Cleavage and polyadenylation specificity factor subunit 2 (cpsf2), Danio rerio

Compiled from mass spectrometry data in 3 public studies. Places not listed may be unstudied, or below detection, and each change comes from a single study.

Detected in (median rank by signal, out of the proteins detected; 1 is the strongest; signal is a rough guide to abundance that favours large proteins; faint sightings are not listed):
embryo	#2100 of 3800 (1 study)
larval trunk	#2900 of 5700 (1 study)
PAC2 cells	#3700 of 6400 (1 study)